# Homo sapiens GABRB2 – Gamma-aminobutyric acid receptor subunit beta-2 [P47870]

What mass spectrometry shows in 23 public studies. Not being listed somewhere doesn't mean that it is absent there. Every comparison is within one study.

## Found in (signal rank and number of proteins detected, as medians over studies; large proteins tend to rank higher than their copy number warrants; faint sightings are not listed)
white matter; no. 1200 of 6900 (1 study)
occipital cortex; no. 930 of 3800 (1 study)
temporal cortex; no. 1100 of 4800 (2 studies)
cerebellum; no. 1100 of 3700 (5 studies, 710 to 1400)
temporal lobe; no. 1100 of 3800 (1 study)
prefrontal cortex; no. 2100 of 8500 (1 study)
parietal cortex; no. 1400 of 3700 (1 study)
cerebral cortex; no. 1800 of 5500 (5 studies, 1000 to 3500)
entorhinal cortex; no. 1700 of 4800 (1 study)
substantia nigra; no. 1800 of 5200 (1 study)
brain; no. 1800 of 4700 (3 studies, 1300 to 2200)
CA1 region of hippocampus; no. 1900 of 5300 (1 study)
perirhinal cortex; no. 1800 of 4900 (1 study)
hippocampus; no. 2800 of 5000 (2 studies, 2600 to 2900)
frontal cortex; no. 3100 of 5300 (2 studies, 2500 to 3700)
iPSC-derived cortical neurons; no. 2900 of 4600 (1 study)
dentate gyrus; no. 3000 of 4900 (1 study)

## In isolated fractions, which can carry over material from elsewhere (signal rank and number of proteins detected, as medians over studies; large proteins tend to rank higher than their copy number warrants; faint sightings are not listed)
angular gyrus, sarkosyl-insoluble fraction; no. 310 of 7500 (1 study)
frontal cortex, sarkosyl-insoluble fraction; no. 460 of 2100 (1 study)

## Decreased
c9+FTLD-TDP vs healthy control, in brain tissue from human donors: 1.6× (n=10)
cerebral amyloid angiopathy vs non-demented controls (Braak 0-3), in frontal cortex tissue homogenates from human donors: 2.1× (n=5)

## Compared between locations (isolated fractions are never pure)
white matter vs cortex in control brain, in laser-microdissected formalin-fixed post-mortem human brain tissue: quantified only in control cortex (n=3)